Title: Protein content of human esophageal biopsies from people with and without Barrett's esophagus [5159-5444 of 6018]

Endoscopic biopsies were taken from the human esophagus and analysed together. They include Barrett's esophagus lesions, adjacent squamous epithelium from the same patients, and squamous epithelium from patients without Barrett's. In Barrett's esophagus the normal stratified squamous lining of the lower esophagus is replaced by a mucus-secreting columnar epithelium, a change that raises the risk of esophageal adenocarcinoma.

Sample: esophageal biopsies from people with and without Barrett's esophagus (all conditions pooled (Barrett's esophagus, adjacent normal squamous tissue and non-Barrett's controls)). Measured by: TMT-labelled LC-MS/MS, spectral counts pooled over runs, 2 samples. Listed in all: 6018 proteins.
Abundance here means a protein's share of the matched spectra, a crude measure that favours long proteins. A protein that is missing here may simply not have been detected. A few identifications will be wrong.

Rank,Symbol,Accession,Name,Share (ppm),Found in
5159,TRAPPC2,P0DI81,Trafficking protein particle complex subunit 2,13,1/2
5160,IGLV3-19,P01714,Immunoglobulin lambda variable 3-19,13,1/2
5161,CNOT4,O95628,CCR4-NOT transcription complex subunit 4,13,1/2
5162,JTB,O76095,Protein JTB,13,1/2
5163,ATRN,O75882,Attractin,13,1/2
5164,ATG13,O75143,Autophagy-related protein 13,13,1/2
5165,GNG7,O60262,Guanine nucleotide-binding protein G(I)/G(S)/G(O) subunit gamma-7,13,1/2
5166,DNMBP,Q6XZF7,Dynamin-binding protein,13,1/2
5167,CADM1,Q9BY67,Cell adhesion molecule 1,13,1/2
5168,ENPP4,Q9Y6X5,Bis(5'-adenosyl)-triphosphatase ENPP4,13,1/2
5169,NOP9,Q86U38,Nucleolar protein 9,13,1/2
5170,HK3,P52790,Hexokinase-3,13,1/2
5171,RAB11FIP2,Q7L804,Rab11 family-interacting protein 2,13,1/2
5172,TMOD2,Q9NZR1,Tropomodulin-2,13,1/2
5173,DTNA,Q9Y4J8,Dystrobrevin alpha,13,1/2
5174,BLTP3B,A0JNW5,Bridge-like lipid transfer protein family member 3B,13,1/2
5175,LDB3,O75112,LIM domain-binding protein 3,13,1/2
5176,RNASEH2A,O75792,Ribonuclease H2 subunit A,13,1/2
5177,BRD2,P25440,Bromodomain-containing protein 2,13,1/2
5178,TMOD1,P28289,Tropomodulin-1,13,1/2
5179,HMGA2,P52926,High mobility group protein HMGI-C,13,1/2
5180,MRPS15,P82914,Small ribosomal subunit protein uS15m,13,1/2
5181,ROR1,Q01973,Inactive tyrosine-protein kinase transmembrane receptor ROR1,13,1/2
5182,SHROOM2,Q13796,Protein Shroom2,13,1/2
5183,PDK3,Q15120,"[Pyruvate dehydrogenase (acetyl-transferring)] kinase isozyme 3, mitochondrial",13,1/2
5184,MACO1,Q8N5G2,Macoilin,13,1/2
5185,FRG1,Q14331,Protein FRG1,13,1/2
5186,SEPTIN1,Q8WYJ6,Septin-1,13,1/2
5187,KIF16B,Q96L93,Kinesin-like protein KIF16B,13,1/2
5188,ARHGEF17,Q96PE2,Rho guanine nucleotide exchange factor 17,13,1/2
5189,DSN1,Q9H410,Kinetochore-associated protein DSN1 homolog,13,1/2
5190,CSNK1G1,Q9HCP0,Casein kinase I isoform gamma-1,13,1/2
5191,MYO10,Q9HD67,Unconventional myosin-X,13,1/2
5192,HOMER2,Q9NSB8,Homer protein homolog 2,13,1/2
5193,ANKIB1,Q9P2G1,Ankyrin repeat and IBR domain-containing protein 1,13,1/2
5194,HECW2,Q9P2P5,E3 ubiquitin-protein ligase HECW2,13,1/2
5195,AMFR,Q9UKV5,E3 ubiquitin-protein ligase AMFR,13,1/2
5196,WWC3,Q9ULE0,Protein WWC3,13,1/2
5197,SMG5,Q9UPR3,Nonsense-mediated mRNA decay factor SMG5,13,1/2
5198,MAPRE3,Q9UPY8,Microtubule-associated protein RP/EB family member 3,13,1/2
5199,HECTD4,Q9Y4D8,Probable E3 ubiquitin-protein ligase HECTD4,13,1/2
5200,CFAP20,Q9Y6A4,Cilia- and flagella-associated protein 20,13,1/2
5201,HLA-E,P13747,"HLA class I histocompatibility antigen, alpha chain E",13,1/2
5202,SNRPB2,P08579,U2 small nuclear ribonucleoprotein B'',13,1/2
5203,STAM2,O75886,Signal transducing adapter molecule 2,13,1/2
5204,LSAMP,Q13449,Limbic system-associated membrane protein,13,1/2
5205,XRCC4,Q13426,DNA repair protein XRCC4,13,1/2
5206,DDX10,Q13206,Probable ATP-dependent RNA helicase DDX10,13,1/2
5207,TRIM26,Q12899,Tripartite motif-containing protein 26,13,1/2
5208,SFSWAP,Q12872,"Splicing factor, suppressor of white-apricot homolog",13,1/2
5209,PPAT,Q06203,Amidophosphoribosyltransferase,13,1/2
5210,CENPC,Q03188,Centromere protein C,13,1/2
5211,RASSF7,Q02833,Ras association domain-containing protein 7,13,1/2
5212,NFKB2,Q00653,Nuclear factor NF-kappa-B p100 subunit,13,1/2
5213,CCZ1,P86791,Vacuolar fusion protein CCZ1 homolog,13,1/2
5214,CRADD,P78560,Death domain-containing protein CRADD,13,1/2
5215,SRPX,P78539,Sushi repeat-containing protein SRPX,13,1/2
5216,RPP30,P78346,Ribonuclease P protein subunit p30,13,1/2
5217,SIRPA,P78324,Tyrosine-protein phosphatase non-receptor type substrate 1,13,1/2
5218,MAPKBP1,O60336,Mitogen-activated protein kinase-binding protein 1,13,1/2
5219,RBX1,P62877,E3 ubiquitin-protein ligase RBX1,13,1/2
5220,HPR,P00739,Haptoglobin-related protein,13,1/2
5221,SMARCA1,P28370,SWI/SNF-related matrix-associated actin-dependent regulator of chromatin subfamily A member 1,13,1/2
5222,EPB41L3,Q9Y2J2,Band 4.1-like protein 3,13,1/2
5223,BRAF,P15056,Serine/threonine-protein kinase B-raf,13,1/2
5224,STK25,O00506,Serine/threonine-protein kinase 25,13,1/2
5225,PRPH,P41219,Peripherin,13,1/2
5226,SRPK2,P78362,SRSF protein kinase 2,13,1/2
5227,GSK3A,P49840,Glycogen synthase kinase-3 alpha,13,1/2
5228,PTPRS,Q13332,Receptor-type tyrosine-protein phosphatase S,13,1/2
5229,KIF13A,Q9H1H9,Kinesin-like protein KIF13A,13,1/2
5230,CYP4F3,Q08477,Cytochrome P450 4F3,13,1/2
5231,MTMR2,Q13614,"Phosphatidylinositol-3,5-bisphosphate 3-phosphatase MTMR2",13,1/2
5232,DHX8,Q14562,ATP-dependent RNA helicase DHX8,13,1/2
5233,PLEKHG3,A1L390,Pleckstrin homology domain-containing family G member 3,13,1/2
5234,MROH6,A6NGR9,Maestro heat-like repeat-containing protein family member 6,13,1/2
5235,CIMAP1B,A8MYP8,Ciliary microtubule associated protein 1B,13,1/2
5236,IGFBP5,P24593,Insulin-like growth factor-binding protein 5,13,1/2
5237,RFX1,P22670,MHC class II regulatory factor RFX1,13,1/2
5238,TAF1,P21675,Transcription initiation factor TFIID subunit 1,13,1/2
5239,TMEM11,P17152,"Transmembrane protein 11, mitochondrial",13,1/2
5240,CPE,P16870,Carboxypeptidase E,13,1/2
5241,ALOX15,P16050,Polyunsaturated fatty acid lipoxygenase ALOX15,13,1/2
5242,PHKG2,P15735,"Phosphorylase b kinase gamma catalytic chain, liver/testis isoform",13,1/2
5243,CPM,P14384,Carboxypeptidase M,13,1/2
5244,ACE,P12821,Angiotensin-converting enzyme,13,1/2
5245,GUSB,P08236,Beta-glucuronidase,13,1/2
5246,IGF1R,P08069,Insulin-like growth factor 1 receptor,13,1/2
5247,ACYP1,P07311,Acylphosphatase-1,13,1/2
5248,INSR,P06213,Insulin receptor,13,1/2
5249,F11,P03951,Coagulation factor XI,13,1/2
5250,FTH1,P02794,Ferritin heavy chain,13,1/2
5251,ABL1,P00519,Tyrosine-protein kinase ABL1,13,1/2
5252,DHFR,P00374,Dihydrofolate reductase,13,1/2
5253,BAG2,O95816,BAG family molecular chaperone regulator 2,13,1/2
5254,CDS2,O95674,Phosphatidate cytidylyltransferase 2,13,1/2
5255,CPSF4,O95639,Cleavage and polyadenylation specificity factor subunit 4,13,1/2
5256,ADGRL2,O95490,Adhesion G protein-coupled receptor L2,13,1/2
5257,ZFPL1,O95159,Zinc finger protein-like 1,13,1/2
5258,PCF11,O94913,Pre-mRNA cleavage complex 2 protein Pcf11,13,1/2
5259,B3GAT3,O94766,Galactosylgalactosylxylosylprotein 3-beta-glucuronosyltransferase 3,13,1/2
5260,URI1,O94763,Unconventional prefoldin RPB5 interactor 1,13,1/2
5261,BBOX1,O75936,Gamma-butyrobetaine dioxygenase,13,1/2
5262,ATP6AP2,O75787,Renin receptor,13,1/2
5263,STX11,O75558,Syntaxin-11,13,1/2
5264,CLN5,O75503,Bis(monoacylglycero)phosphate synthase CLN5,13,1/2
5265,SMPD2,O60906,Sphingomyelin phosphodiesterase 2,13,1/2
5266,AADAC,P22760,Arylacetamide deacetylase,13,1/2
5267,ERCC5,P28715,DNA excision repair protein ERCC-5,13,1/2
5268,PIK3C2B,O00750,Phosphatidylinositol 4-phosphate 3-kinase C2 domain-containing subunit beta,13,1/2
5269,CD38,P28907,ADP-ribosyl cyclase/cyclic ADP-ribose hydrolase 1,13,1/2
5270,APAF1,O14727,Apoptotic protease-activating factor 1,13,1/2
5271,NRP1,O14786,Neuropilin-1,13,1/2
5272,BACH1,O14867,Transcription regulator protein BACH1,13,1/2
5273,GNPAT,O15228,Dihydroxyacetone phosphate acyltransferase,13,1/2
5274,TM9SF1,O15321,Transmembrane 9 superfamily member 1,13,1/2
5275,MID1,O15344,E3 ubiquitin-protein ligase Midline-1,13,1/2
5276,POLR2D,O15514,DNA-directed RNA polymerase II subunit RPB4,13,1/2
5277,SPINT2,O43291,Kunitz-type protease inhibitor 2,13,1/2
5278,HSPA12A,O43301,Heat shock 70 kDa protein 12A,13,1/2
5279,CTIF,O43310,CBP80/20-dependent translation initiation factor,13,1/2
5280,B4GAT1,O43505,"Beta-1,4-glucuronyltransferase 1",13,1/2
5281,TGM5,O43548,Protein-glutamine gamma-glutamyltransferase 5,13,1/2
5282,STX6,O43752,Syntaxin-6,13,1/2
5283,ZNRD2,O60232,Protein ZNRD2,13,1/2
5284,MED14,O60244,Mediator of RNA polymerase II transcription subunit 14,13,1/2
5285,AIF1,P55008,Allograft inflammatory factor 1,13,1/2
5286,GALC,P54803,Galactocerebrosidase,13,1/2
5287,HIRA,P54198,Protein HIRA,13,1/2
5288,NDST1,P52848,Bifunctional heparan sulfate N-deacetylase/N-sulfotransferase 1,13,1/2
5289,CLCN7,P51798,H(+)/Cl(-) exchange transporter 7,13,1/2
5290,ARSD,P51689,Arylsulfatase D,13,1/2
5291,SEPHS1,P49903,"Selenide, water dikinase 1",13,1/2
5292,TAF6,P49848,Transcription initiation factor TFIID subunit 6,13,1/2
5293,ZFP36L2,P47974,mRNA decay activator protein ZFP36L2,13,1/2
5294,BTD,P43251,Biotinidase,13,1/2
5295,GRK6,P43250,G protein-coupled receptor kinase 6,13,1/2
5296,EIF2D,P41214,Eukaryotic translation initiation factor 2D,13,1/2
5297,NUDT1,P36639,Oxidized purine nucleoside triphosphate hydrolase,13,1/2
5298,ELF1,P32519,ETS-related transcription factor Elf-1,13,1/2
5299,KLF5,Q13887,Krueppel-like factor 5,13,1/2
5300,GSDME,O60443,Gasdermin-E,13,1/2
5301,DRAP1,Q14919,Dr1-associated corepressor,13,1/2
5302,FBXW5,Q969U6,F-box/WD repeat-containing protein 5,13,1/2
5303,NTAN1,Q96AB6,Protein N-terminal asparagine amidohydrolase,13,1/2
5304,RNF25,Q96BH1,E3 ubiquitin-protein ligase RNF25,13,1/2
5305,SARAF,Q96BY9,Store-operated calcium entry-associated regulatory factor,13,1/2
5306,FGGY,Q96C11,FGGY carbohydrate kinase domain-containing protein,13,1/2
5307,FOXRED1,Q96CU9,FAD-dependent oxidoreductase domain-containing protein 1,13,1/2
5308,TUBGCP3,Q96CW5,Gamma-tubulin complex component 3,13,1/2
5309,NRBF2,Q96F24,Nuclear receptor-binding factor 2,13,1/2
5310,HMCES,Q96FZ2,Abasic site processing protein HMCES,13,1/2
5311,DUS3L,Q96G46,tRNA-dihydrouridine(47) synthase [NAD(P)(+)]-like,13,1/2
5312,TMEM41A,Q96HV5,Transmembrane protein 41A,13,1/2
5313,RCC1L,Q96I51,RCC1-like G exchanging factor-like protein,13,1/2
5314,CPB2,Q96IY4,Carboxypeptidase B2,13,1/2
5315,SPG11,Q96JI7,Spatacsin,13,1/2
5316,ZFYVE19,Q96K21,Abscission/NoCut checkpoint regulator,13,1/2
5317,ZNF512B,Q96KM6,Zinc finger protein 512B,13,1/2
5318,FBXL18,Q96ME1,F-box/LRR-repeat protein 18,13,1/2
5319,CCDC43,Q96MW1,Coiled-coil domain-containing protein 43,13,1/2
5320,MTMR9,Q96QG7,Myotubularin-related protein 9,13,1/2
5321,UBL7,Q96S82,Ubiquitin-like protein 7,13,1/2
5322,KCTD15,Q96SI1,BTB/POZ domain-containing protein KCTD15,13,1/2
5323,AGPAT1,Q99943,1-acyl-sn-glycerol-3-phosphate acyltransferase alpha,13,1/2
5324,TEP1,Q99973,Telomerase protein component 1,13,1/2
5325,NCAPG,Q9BPX3,Condensin complex subunit 3,13,1/2
5326,MUL1,Q969V5,Mitochondrial ubiquitin ligase activator of NFKB 1,13,1/2
5327,FAR1,Q8WVX9,Fatty acyl-CoA reductase 1,13,1/2
5328,TNIP1,Q15025,TNFAIP3-interacting protein 1,13,1/2
5329,PIGO,Q8TEQ8,"GPI ethanolamine phosphate transferase 3, catalytic subunit",13,1/2
5330,SLC26A9,Q7LBE3,Solute carrier family 26 member 9,13,1/2
5331,MICAL3,Q7RTP6,[F-actin]-monooxygenase MICAL3,13,1/2
5332,LRP10,Q7Z4F1,Low-density lipoprotein receptor-related protein 10,13,1/2
5333,ISCA2,Q86U28,"Iron-sulfur cluster assembly 2 homolog, mitochondrial",13,1/2
5334,FCHSD1,Q86WN1,F-BAR and double SH3 domains protein 1,13,1/2
5335,HEATR5A,Q86XA9,HEAT repeat-containing protein 5A,13,1/2
5336,PRAG1,Q86YV5,Inactive tyrosine-protein kinase PRAG1,13,1/2
5337,IRF2BP1,Q8IU81,Interferon regulatory factor 2-binding protein 1,13,1/2
5338,RBM45,Q8IUH3,RNA-binding protein 45,13,1/2
5339,KSR1,Q8IVT5,Kinase suppressor of Ras 1,13,1/2
5340,ZC3H7A,Q8IWR0,Zinc finger CCCH domain-containing protein 7A,13,1/2
5341,NRM,Q8IXM6,Nurim,13,1/2
5342,CMIP,Q8IY22,C-Maf-inducing protein,13,1/2
5343,DCP1B,Q8IZD4,mRNA-decapping enzyme 1B,13,1/2
5344,CADM3,Q8N126,Cell adhesion molecule 3,13,1/2
5345,COMMD1,Q8N668,COMM domain-containing protein 1,13,1/2
5346,METTL13,Q8N6R0,eEF1A lysine and N-terminal methyltransferase,13,1/2
5347,TC2N,Q8N9U0,Tandem C2 domains nuclear protein,13,1/2
5348,PSD4,Q8NDX1,PH and SEC7 domain-containing protein 4,13,1/2
5349,NEDD1,Q8NHV4,Protein NEDD1,13,1/2
5350,CXorf38,Q8TB03,Uncharacterized protein CXorf38,13,1/2
5351,GDAP1,Q8TB36,Ganglioside-induced differentiation-associated protein 1,13,1/2
5352,TLCD3A,Q8TBR7,TLC domain-containing protein 3A,13,1/2
5353,BUD13,Q9BRD0,BUD13 homolog,13,1/2
5354,RIOK1,Q9BRS2,Serine/threonine-protein kinase RIO1,13,1/2
5355,MTG1,Q9BT17,Mitochondrial ribosome-associated GTPase 1,13,1/2
5356,DOHH,Q9BU89,Deoxyhypusine hydroxylase,13,1/2
5357,DNAJC17,Q9NVM6,DnaJ homolog subfamily C member 17,13,1/2
5358,TEX10,Q9NXF1,Testis-expressed protein 10,13,1/2
5359,MAP3K20,Q9NYL2,Mitogen-activated protein kinase kinase kinase 20,13,1/2
5360,C9orf78,Q9NZ63,Splicing factor C9orf78,13,1/2
5361,GMIP,Q9P107,GEM-interacting protein,13,1/2
5362,NCDN,Q9UBB6,Neurochondrin,13,1/2
5363,METTL1,Q9UBP6,tRNA (guanine-N(7)-)-methyltransferase,13,1/2
5364,FTSJ1,Q9UET6,tRNA (cytidine(32)/guanosine(34)-2'-O)-methyltransferase,13,1/2
5365,AMACR,Q9UHK6,Alpha-methylacyl-CoA racemase,13,1/2
5366,RABAC1,Q9UI14,Prenylated Rab acceptor protein 1,13,1/2
5367,IPO11,Q9UI26,Importin-11,13,1/2
5368,ADAM28,Q9UKQ2,Disintegrin and metalloproteinase domain-containing protein 28,13,1/2
5369,CIZ1,Q9ULV3,Cip1-interacting zinc finger protein,13,1/2
5370,MAFF,Q9ULX9,Transcription factor MafF,13,1/2
5371,NOL7,Q9UMY1,U3 small nucleolar RNA-associated protein NOL7,13,1/2
5372,ARHGAP26,Q9UNA1,Rho GTPase-activating protein 26,13,1/2
5373,B3GNT3,Q9Y2A9,"N-acetyllactosaminide beta-1,3-N-acetylglucosaminyltransferase 3",13,1/2
5374,RCL1,Q9Y2P8,RNA 3'-terminal phosphate cyclase-like protein,13,1/2
5375,MED16,Q9Y2X0,Mediator of RNA polymerase II transcription subunit 16,13,1/2
5376,LAS1L,Q9Y4W2,Ribosomal biogenesis protein LAS1L,13,1/2
5377,TRAPPC1,Q9Y5R8,Trafficking protein particle complex subunit 1,13,1/2
5378,SNX8,Q9Y5X2,Sorting nexin-8,13,1/2
5379,ALG6,Q9Y672,"Dolichyl pyrophosphate Man9GlcNAc2 alpha-1,3-glucosyltransferase",13,1/2
5380,MED17,Q9NVC6,Mediator of RNA polymerase II transcription subunit 17,13,1/2
5381,DDX28,Q9NUL7,Probable ATP-dependent RNA helicase DDX28,13,1/2
5382,PLSCR3,Q9NRY6,Phospholipid scramblase 3,13,1/2
5383,PEAK1,Q9H792,Inactive tyrosine-protein kinase PEAK1,13,1/2
5384,POLR3C,Q9BUI4,DNA-directed RNA polymerase III subunit RPC3,13,1/2
5385,NOC4L,Q9BVI4,Nucleolar complex protein 4 homolog,13,1/2
5386,QTRT1,Q9BXR0,Queuine tRNA-ribosyltransferase catalytic subunit 1,13,1/2
5387,XYLT2,Q9H1B5,Xylosyltransferase 2,13,1/2
5388,TXNIP,Q9H3M7,Thioredoxin-interacting protein,13,1/2
5389,MAP1LC3A,Q9H492,Microtubule-associated protein 1 light chain 3 alpha,13,1/2
5390,STEEP1,Q9H5V9,STING ER exit protein,13,1/2
5391,BCAS3,Q9H6U6,BCAS3 microtubule associated cell migration factor,13,1/2
5392,RIOX1,Q9H6W3,Ribosomal oxygenase 1,13,1/2
5393,CWH43,Q9H720,PGAP2-interacting protein,13,1/2
5394,SUDS3,Q9H7L9,Sin3 histone deacetylase corepressor complex component SDS3,13,1/2
5395,CD163L1,Q9NR16,Scavenger receptor cysteine-rich type 1 protein M160,13,1/2
5396,SCAF1,Q9H7N4,"Splicing factor, arginine/serine-rich 19",13,1/2
5397,RMND5A,Q9H871,E3 ubiquitin-protein transferase RMND5A,13,1/2
5398,ANKZF1,Q9H8Y5,tRNA endonuclease ANKZF1,13,1/2
5399,NMNAT1,Q9HAN9,Nicotinamide/nicotinic acid mononucleotide adenylyltransferase 1,13,1/2
5400,C17orf75,Q9HAS0,Protein Njmu-R1,13,1/2
5401,SP110,Q9HB58,Sp110 nuclear body protein,13,1/2
5402,TANC2,Q9HCD6,Protein TANC2,13,1/2
5403,CWC22,Q9HCG8,Pre-mRNA-splicing factor CWC22 homolog,13,1/2
5404,EPB41L5,Q9HCM4,Band 4.1-like protein 5,13,1/2
5405,CYLD,Q9NQC7,Ubiquitin carboxyl-terminal hydrolase CYLD,13,1/2
5406,RFLNA,Q6ZTI6,Refilin-A,13,1/2
5407,BLOC1S2,Q6QNY1,Biogenesis of lysosome-related organelles complex 1 subunit 2,13,1/2
5408,BLOC1S3,Q6QNY0,Biogenesis of lysosome-related organelles complex 1 subunit 3,13,1/2
5409,RIC1,Q4ADV7,Guanine nucleotide exchange factor subunit RIC1,13,1/2
5410,TANGO2,Q6ICL3,Transport and Golgi organization protein 2 homolog,13,1/2
5411,TRAF7,Q6Q0C0,E3 ubiquitin-protein ligase TRAF7,13,1/2
5412,VASN,Q6EMK4,Vasorin,13,1/2
5413,MRM1,Q6IN84,"rRNA methyltransferase 1, mitochondrial",13,1/2
5414,ABHD17B,Q5VST6,Alpha/beta hydrolase domain-containing protein 17B,13,1/2
5415,ARFGEF3,Q5TH69,Brefeldin A-inhibited guanine nucleotide-exchange protein 3,13,1/2
5416,RARS2,Q5T160,"Probable arginine--tRNA ligase, mitochondrial",13,1/2
5417,EOGT,Q5NDL2,EGF domain-specific O-linked N-acetylglucosamine transferase,13,1/2
5418,FNDC3B,Q53EP0,Fibronectin type III domain-containing protein 3B,13,1/2
5419,KAZN,Q674X7,Kazrin,13,1/2
5420,ZNF800,Q2TB10,Zinc finger protein 800,13,1/2
5421,CYP4F22,Q6NT55,Ultra-long-chain fatty acid omega-hydroxylase,13,1/2
5422,MTHFSD,Q2M296,Methenyltetrahydrofolate synthase domain-containing protein,13,1/2
5423,MRPL14,Q6P1L8,Large ribosomal subunit protein uL14m,13,1/2
5424,NEPRO,Q6NW34,Nucleolus and neural progenitor protein,13,1/2
5425,JMJD6,Q6NYC1,Bifunctional arginine demethylase and lysyl-hydroxylase JMJD6,13,1/2
5426,TAF5,Q15542,Transcription initiation factor TFIID subunit 5,13,1/2
5427,TARBP2,Q15633,RISC-loading complex subunit TARBP2,13,1/2
5428,FAM110C,Q1W6H9,Protein FAM110C,13,1/2
5429,CNNM4,Q6P4Q7,Metal transporter CNNM4,13,1/2
5430,PARL,Q9H300,"Presenilin-associated rhomboid-like protein, mitochondrial",9.8,1/2
5431,WDR6,Q9NNW5,tRNA (34-2'-O)-methyltransferase regulator WDR6,9.8,1/2
5432,EPB41L4B,Q9H329,Band 4.1-like protein 4B,9.8,1/2
5433,RWDD1,Q9H446,RWD domain-containing protein 1,9.8,1/2
5434,DHX35,Q9H5Z1,Probable ATP-dependent RNA helicase DHX35,9.8,1/2
5435,RPAP3,Q9H6T3,RNA polymerase II-associated protein 3,9.8,1/2
5436,VEZT,Q9HBM0,Vezatin,9.8,1/2
5437,RPAP1,Q9BWH6,RNA polymerase II-associated protein 1,9.8,1/2
5438,GPCPD1,Q9NPB8,Glycerophosphocholine phosphodiesterase GPCPD1,9.8,1/2
5439,BRD7,Q9NPI1,Bromodomain-containing protein 7,9.8,1/2
5440,GPR108,Q9NPR9,Protein GPR108,9.8,1/2
5441,MRPL40,Q9NQ50,Large ribosomal subunit protein mL40,9.8,1/2
5442,ANLN,Q9NQW6,Anillin,9.8,1/2
5443,UTP3,Q9NQZ2,Something about silencing protein 10,9.8,1/2
5444,DPH5,Q9H2P9,Diphthine methyl ester synthase,9.8,1/2